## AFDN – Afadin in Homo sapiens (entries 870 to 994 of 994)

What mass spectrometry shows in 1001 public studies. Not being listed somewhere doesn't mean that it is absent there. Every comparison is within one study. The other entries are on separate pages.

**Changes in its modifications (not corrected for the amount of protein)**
- S1721 phosphorylation (P55196): 4 days vs 0 min of differentiation — human pluripotent stem cells differentiating into cerebral organoids — 1.6x lower (n=4)
- S1721 phosphorylation (P55196): 8 days vs 0 min of differentiation — human pluripotent stem cells differentiating into cerebral organoids — 1.3x lower (n=4)
- S1774 phosphorylation (P55196): 10% serum (10 min) vs untreated — human DLD-1 cells — 1.9x higher (n=4)
- S1774 phosphorylation (P55196): 10% serum (10 min) vs untreated — human HaCaT cells — 5.1x higher (n=4)
- S1774 phosphorylation (P55196): 10% serum (10 min) vs untreated — human MIA PaCa-2 cells — 10x lower (n=4)
- S1774 phosphorylation (P55196): 10% serum (10 min) vs untreated — human ML-1 cells — 1.9x higher (n=4)
- S1779 phosphorylation (P55196): CT45 siRNA vs control siRNA, carboplatin — human 59M ovarian cancer cells — 1.5x higher (n=4)
- S1779 phosphorylation (P55196): 10% serum (10 min) vs untreated — human cardiac myocytes (HCM) in culture — 1.5x lower (n=4)
- S1779 phosphorylation (P55196): PIM3 overexpression vs control — human liver cancer cells — 1.6x higher (n=3)
- S1779 phosphorylation (P55196): DYRK1B-SFB overexpression (doxycycline, 36 h) vs DYRK1B control line — human RPE1 epithelial cells — 2.3x lower (n=2)
- S1779 phosphorylation (P55196): LB-100 (4 µM, 12 h) vs untreated — human SW-480 colorectal adenocarcinoma cells — 1.6x lower (n=4)
- S1782 phosphorylation (P55196): CT45 siRNA vs control siRNA, untreated — human 59M ovarian cancer cells — 1.6x higher (n=4)
- S1782 phosphorylation (P55196): CT45 siRNA vs control siRNA, carboplatin — human 59M ovarian cancer cells — 2.1x higher (n=4)
- S1782 phosphorylation (P55196): RICTOR shRNA vs scrambled shRNA, both after ionizing irradiation — human ACHN kidney cancer cells with RICTOR shRNA vs human ACHN kidney cancer cells with scrambled shRNA — 7.1x lower (n=4)
- S1782 phosphorylation (P55196): cisplatin for 24 h vs untreated, V5-CT45 cells — human OVCAR5 ovarian cancer cells — 1.7x higher (n=4)
- S1782 phosphorylation (P55196): DYRK1B-SFB overexpression (doxycycline, 36 h) vs DYRK1B control line — human RPE1 epithelial cells — 2.1x lower (n=2)
- S1799 phosphorylation (P55196): hypoxia and glucose deprivation vs normoxia and glucose-replete — human 5637 bladder cancer cells — 3.2x higher (n=3)
- S1799 phosphorylation (P55196): 30 min anti-IgM stimulation vs unstimulated, both with DMSO solvent — human BL-2 Burkitt lymphoma cells — 2.5x higher (n=2)
- S1799 phosphorylation (P55196): 10% serum (10 min) vs untreated — human cardiac myocytes (HCM) in culture — 3.9x higher (n=4)
- S1799 phosphorylation (P55196): 10% serum (10 min) vs untreated — human DLD-1 cells — 3.3x higher (n=4)
- S1799 phosphorylation (P55196): MRTX1257 (24 h) vs DMSO — human NCI-H358 lung cancer cells — 1.9x lower (n=4)
- S1799 phosphorylation (P55196): 10% serum (10 min) vs untreated — human HaCaT cells — 4.9x higher (n=4)
- S1799 phosphorylation (P55196): MK2206 Akt inhibitor vs DMSO, both with IGF1 — human HEK293 cells — 2.5x lower (n=3)
- S1799 phosphorylation (P55196): 10% serum (10 min) vs untreated — human HepG2 cells — 5.9x higher (n=4)
- S1799 phosphorylation (P55196): monkeypox virus infection (12 h) vs mock — human foreskin fibroblast HFF-1 cells — 1.8x higher (n=5)
- S1799 phosphorylation (P55196): monkeypox virus infection (24 h) vs mock — human foreskin fibroblast HFF-1 cells — 3.7x higher (n=5)
- S1799 phosphorylation (P55196): FGF4 (1 h) vs untreated — human MCF-7 breast cancer cells — 2.8x higher (n=3)
- S1799 phosphorylation (P55196): EGF 5 nM (10 min) vs unstimulated in TAMR cells — human MCF7 breast cancer cells — 9.7x higher (n=3)
- S1799 phosphorylation (P55196): 10% serum (10 min) vs untreated — human MIA PaCa-2 cells — 3.4x higher (n=4)
- S1799 phosphorylation (P55196): 10% serum (10 min) vs untreated — human ML-1 cells — 6.3x higher (n=4)
- S1799 phosphorylation (P55196): clustered ephrin-A1-Fc (20 min) vs Fc control — human PC-3 prostate cancer cells, serum-starved overnight — 7.4x lower (n=4)
- S1799 phosphorylation (P55196): okadaic acid vs untreated — human retinal pigment epithelial cells — 2.8x higher (n=3)
- S1799 phosphorylation (P55196): insulin (10 nM, 15 min) vs unstimulated — human SH-SY5Y neuroblastoma cells, serum-starved for 4 h — 91x higher (n=5)
- S1799 phosphorylation (P55196): IGF-1 (10 nM, 15 min) vs unstimulated — human SH-SY5Y neuroblastoma cells, serum-starved for 4 h — 110x higher (n=6)
- S1799 phosphorylation (P55196): 1Ins analog (10 nM, 15 min) vs unstimulated — human SH-SY5Y neuroblastoma cells, serum-starved for 4 h — 110x higher (n=6)
- S1799 phosphorylation (P55196): 1 day vs 0 min of differentiation — human pluripotent stem cells differentiating into cerebral organoids — 1.5x higher (n=4)
- S1799 phosphorylation (P55196): 4 days vs 0 min of differentiation — human pluripotent stem cells differentiating into cerebral organoids — 2.2x higher (n=4)
- S1799 phosphorylation (P55196): 8 days vs 0 min of differentiation — human pluripotent stem cells differentiating into cerebral organoids — 4.1x higher (n=4)
- S1799 phosphorylation (P55196): MRTX1257 (24 h) vs DMSO — human SW837 colorectal cancer cells — 1.5x lower (n=4)
- S1799 phosphorylation (P55196): hypoxia and glucose deprivation vs normoxia and glucose-replete — human T24 bladder cancer cells — 2.4x higher (n=3)
- S181 phosphorylation (P55196): 10% serum (10 min) vs untreated — human cardiac myocytes (HCM) in culture — 5.7x higher (n=4)
- S181 phosphorylation (P55196): USP7 inhibitor (2 h) vs untreated — human retinal pigment epithelial cells — 1.6x higher (n=3)
- S181 phosphorylation (P55196): okadaic acid vs untreated — human retinal pigment epithelial cells — 2.1x higher (n=3)
- S216 phosphorylation (P55196): 10% serum (10 min) vs untreated — human BT-474 cells — 2.2x lower (n=4)
- S216 phosphorylation (P55196): 10% serum (10 min) vs untreated — human cardiac myocytes (HCM) in culture — 1.6x lower (n=4)
- S216 phosphorylation (P55196): 10% serum (10 min) vs untreated — human ML-1 cells — 1.6x lower (n=4)
- S216 phosphorylation (P55196): USP7 inhibitor (2 h) vs untreated — human retinal pigment epithelial cells — 1.5x higher (n=3)
- S216 phosphorylation (P55196): USP7 inhibitor (4 h) vs untreated — human retinal pigment epithelial cells — 1.8x higher (n=2)
- S216 phosphorylation (P55196): 2 µM rosiglitazone vs solvent control — differentiated human SGBS adipocytes at day 12 — 3.5x higher (n=4)
- S216 phosphorylation (P55196): differentiated adipocytes (solvent) vs preadipocytes — differentiated human SGBS adipocytes at day 12 vs human SGBS preadipocytes — quantified only in solvent (n=4)
- S216 phosphorylation (P55196): 8 days vs 0 min of differentiation — human pluripotent stem cells differentiating into cerebral organoids — 2.4x higher (n=4)
- S216 phosphorylation (P55196): LB-100 (4 µM, 12 h) vs untreated — human SW-480 colorectal adenocarcinoma cells — 1.6x higher (n=4)
- S239 phosphorylation (P55196): brigatinib (2.5 µM, 1 h) vs untreated — human OVCAR-8 ovarian cancer cells — 2x lower (n=3)
- S239 phosphorylation (P55196): brigatinib (2.5 µM, 24 h) vs untreated — human OVCAR-8 ovarian cancer cells — 2x lower (n=3)
- S240 phosphorylation (P55196): brigatinib (2.5 µM, 1 h) vs untreated — human OVCAR-8 ovarian cancer cells — 1.9x lower (n=3)
- S240 phosphorylation (P55196): brigatinib (2.5 µM, 24 h) vs untreated — human OVCAR-8 ovarian cancer cells — 2x lower (n=3)
- S246 phosphorylation (P55196): hypoxia and glucose deprivation vs normoxia and glucose-replete — human 5637 bladder cancer cells — 1.6x higher (n=3)
- S246 phosphorylation (P55196): MRTX1257 (24 h) vs DMSO — human NCI-H358 lung cancer cells — 1.5x lower (n=4)
- S246 phosphorylation (P55196): brigatinib (2.5 µM, 24 h) vs untreated — human OVCAR-8 ovarian cancer cells — 1.9x lower (n=3)
- S246 phosphorylation (P55196): MRTX1257 (72 h) vs DMSO — human SW837 colorectal cancer cells — 1.4x higher (n=4)
- S424 phosphorylation (P55196): hypoxia and glucose deprivation vs normoxia and glucose-replete — human 5637 bladder cancer cells — 3.1x higher (n=3)
- S424 phosphorylation (P55196): okadaic acid vs untreated — human retinal pigment epithelial cells — 1.7x higher (n=3)
- S424 phosphorylation (P55196): 8 days vs 0 min of differentiation — human pluripotent stem cells differentiating into cerebral organoids — 1.6x higher (n=4)
- S512 phosphorylation (P55196): 10% serum (10 min) vs untreated — human HaCaT cells — 3.4x higher (n=4)
- S512 phosphorylation (P55196): PIM3 overexpression vs control — human liver cancer cells — 1.7x higher (n=3)
- S557 phosphorylation (P55196): 10% serum (10 min) vs untreated — human cardiac myocytes (HCM) in culture — 3.3x higher (n=4)
- S557 phosphorylation (P55196): 10% serum (10 min) vs untreated — human DLD-1 cells — 1.7x higher (n=4)
- S557 phosphorylation (P55196): 10% serum (10 min) vs untreated — human HaCaT cells — 14x higher (n=4)
- S557 phosphorylation (P55196): 10% serum (10 min) vs untreated — human HepG2 cells — 2.3x higher (n=4)
- S557 phosphorylation (P55196): 10% serum (10 min) vs untreated — human ML-1 cells — 4.9x higher (n=4)
- S561 phosphorylation (P55196): MRTX1257 (72 h) vs DMSO — human SW837 colorectal cancer cells — 1.3x higher (n=4)
- S561 and/or S564 phosphorylation (P55196): cisplatin for 24 h vs untreated, V5-CT45 cells — human OVCAR5 ovarian cancer cells — 4x higher (n=4)
- S564 phosphorylation (P55196): CT45 siRNA vs control siRNA, untreated — human 59M ovarian cancer cells — 1.7x higher (n=4)
- T1202 phosphorylation (P55196): 30 min anti-IgM stimulation vs unstimulated, both with DMSO solvent — human BL-2 Burkitt lymphoma cells — 3.3x lower (n=2)
- T1202 phosphorylation (P55196): doxycycline-induced KRAS G12D vs vehicle — human iPSC-derived alveolar epithelial type 2 cells carrying doxycycline-inducible KRAS G12D — 1.3x higher (n=4)
- T1211 phosphorylation (P55196): 10% serum (10 min) vs untreated — human cardiac myocytes (HCM) in culture — 2.8x higher (n=4)
- T1211 phosphorylation (P55196): 10% serum (10 min) vs untreated — human DLD-1 cells — 2.4x higher (n=4)
- T1211 phosphorylation (P55196): MRTX1257 (24 h) vs DMSO — human MIA PaCa-2 pancreatic cancer cells — 1.4x lower (n=4)
- T1211 phosphorylation (P55196): 10% serum (10 min) vs untreated — human ML-1 cells — 4.3x higher (n=4)
- T1211 phosphorylation (P55196): MRTX1257 (72 h) vs DMSO — human SW837 colorectal cancer cells — 1.4x higher (n=4)
- T1232 phosphorylation (P55196): DYRK1B-SFB overexpression (doxycycline, 36 h) vs DYRK1B control line — human RPE1 epithelial cells — 3.2x higher (n=2)
- T1232 phosphorylation (P55196): 4 days vs 0 min of differentiation — human pluripotent stem cells differentiating into cerebral organoids — 2x lower (n=4)
- T1232 phosphorylation (P55196): 8 days vs 0 min of differentiation — human pluripotent stem cells differentiating into cerebral organoids — 2.1x lower (n=4)
- T1232 phosphorylation (P55196): LB-100 (4 µM, 12 h) vs untreated — human SW-480 colorectal adenocarcinoma cells — 2x lower (n=4)
- T1330 phosphorylation (P55196): hypoxia and glucose deprivation vs normoxia and glucose-replete — human 5637 bladder cancer cells — 2.3x lower (n=3)
- T1330 phosphorylation (P55196): HBSS starvation (1 h) vs fed DMEM — human A549 cells — 1.6x lower (n=6)
- T1330 phosphorylation (P55196): 10% serum (10 min) vs untreated — human cardiac myocytes (HCM) in culture — 2x lower (n=4)
- T1330 phosphorylation (P55196): 10% serum (10 min) vs untreated — human HaCaT cells — 2x lower (n=4)
- T1330 phosphorylation (P55196): monkeypox virus infection (12 h) vs mock — human foreskin fibroblast HFF-1 cells — 2x lower (n=5)
- T1330 phosphorylation (P55196): PIM3 overexpression vs control — human liver cancer cells — 1.6x higher (n=3)
- T1330 phosphorylation (P55196): 10% serum (10 min) vs untreated — human ML-1 cells — 2.6x lower (n=4)
- T1330 phosphorylation (P55196): cisplatin for 24 h vs untreated, V5 control cells — human OVCAR5 ovarian cancer cells — 2.2x higher (n=4)
- T1330 phosphorylation (P55196): cisplatin for 24 h vs untreated, V5-CT45 cells — human OVCAR5 ovarian cancer cells — 1.9x higher (n=4)
- T1330 phosphorylation (P55196): 4 days vs 0 min of differentiation — human pluripotent stem cells differentiating into cerebral organoids — 1.5x lower (n=4)
- T1330 phosphorylation (P55196): LB-100 (4 µM, 12 h) vs untreated — human SW-480 colorectal adenocarcinoma cells — 1.6x higher (n=4)
- T1330 phosphorylation (P55196): DYRK1A knockdown (doxycycline 72 h) vs same cells without doxycycline — human U251 glioblastoma cells carrying doxycycline-inducible shRNA — 2.5x lower (n=4)
- T1334 phosphorylation (P55196): Prostetin (250 nM, 1 h) vs DMSO, both stimulated with bFGF — human D425 medulloblastoma cells — 1.5x lower (n=3)
- T1334 phosphorylation (P55196): monkeypox virus infection (12 h) vs mock — human foreskin fibroblast HFF-1 cells — 2x lower (n=5)
- T1334 phosphorylation (P55196): cisplatin for 24 h vs untreated, V5 control cells — human OVCAR5 ovarian cancer cells — quantified only in V5 cisplatin 24h (n=4)
- T1334 phosphorylation (P55196): 4 days vs 0 min of differentiation — human pluripotent stem cells differentiating into cerebral organoids — 1.4x lower (n=4)
- T1352 phosphorylation (P55196): 10% serum (10 min) vs untreated — human cardiac myocytes (HCM) in culture — 39x higher (n=4)
- T1352 phosphorylation (P55196): bFGF (50 ng/ml, 5 min) vs PBS, both with DMSO pretreatment — human D425 medulloblastoma cells — 1.7x higher (n=3)
- T1352 phosphorylation (P55196): bFGF (50 ng/ml, 5 min) vs PBS, both with Prostetin pretreatment — human D425 medulloblastoma cells — 1.6x higher (n=3)
- T1352 phosphorylation (P55196): 10% serum (10 min) vs untreated — human ML-1 cells — 16x higher (n=4)
- T1458 phosphorylation (P55196): 4 days vs 0 min of differentiation — human pluripotent stem cells differentiating into cerebral organoids — 1.9x lower (n=4)
- T1458 phosphorylation (P55196): 8 days vs 0 min of differentiation — human pluripotent stem cells differentiating into cerebral organoids — 1.9x lower (n=4)
- T1815 phosphorylation (P55196): 10% serum (10 min) vs untreated — human BT-474 cells — 3.7x lower (n=4)
- T1815 phosphorylation (P55196): 10% serum (10 min) vs untreated — human cardiac myocytes (HCM) in culture — 4.3x higher (n=4)
- T1815 phosphorylation (P55196): 10% serum (10 min) vs untreated — human DLD-1 cells — 2.7x higher (n=4)
- T1815 phosphorylation (P55196): 10% serum (10 min) vs untreated — human ML-1 cells — 15x higher (n=4)
- T214 phosphorylation (P55196): cisplatin for 24 h vs untreated, V5 control cells — human OVCAR5 ovarian cancer cells — quantified only in V5 cisplatin 24h (n=4)
- T249 phosphorylation (P55196): 4 days vs 0 min of differentiation — human pluripotent stem cells differentiating into cerebral organoids — 1.6x lower (n=4)
- T249 phosphorylation (P55196): 8 days vs 0 min of differentiation — human pluripotent stem cells differentiating into cerebral organoids — 1.5x lower (n=4)
- T533 phosphorylation (P55196): 10% serum (10 min) vs untreated — human BT-474 cells — 2.2x lower (n=4)
- T533 phosphorylation (P55196): 10% serum (10 min) vs untreated — human cardiac myocytes (HCM) in culture — 3.3x lower (n=4)
- T533 phosphorylation (P55196): 10% serum (10 min) vs untreated — human ML-1 cells — 6.3x lower (n=4)
- T566 phosphorylation (P55196): Prostetin (250 nM, 1 h) vs DMSO, both stimulated with bFGF — human D425 medulloblastoma cells — 3.7x lower (n=3)
- T566 phosphorylation (P55196): 4 days vs 0 min of differentiation — human pluripotent stem cells differentiating into cerebral organoids — 1.7x lower (n=4)
- T566 phosphorylation (P55196): 8 days vs 0 min of differentiation — human pluripotent stem cells differentiating into cerebral organoids — 1.4x lower (n=4)
- Y1230 phosphorylation (P55196): 10% serum (10 min) vs untreated — human DLD-1 cells — 2.1x lower (n=4)
- Y1230 phosphorylation (P55196): PTPRK knockout vs wild type — human MCF10A cells, confluent, 24 h after medium change — 3.8x higher (n=3)
- Y1230 phosphorylation (P55196): regorafenib, selumetinib, vemurafenib and GDC-0994 combination vs vehicle — human SW620 colorectal carcinoma cells — 3.1x lower (n=2)
- Y253 phosphorylation (P55196): regorafenib, selumetinib, vemurafenib and GDC-0994 combination vs vehicle — human SW620 colorectal carcinoma cells — 5.2x lower (n=2)
- Y253 phosphotyrosine (P55196): ETC-159 (56 h) vs vehicle — orthotopic xenograft tumours of human HPAF-II pancreatic cancer cells in NSG mice — 1.6x lower (n=5)
- Y94 phosphotyrosine (P55196): ETC-159 (56 h) vs vehicle — orthotopic xenograft tumours of human HPAF-II pancreatic cancer cells in NSG mice — 1.8x lower (n=5)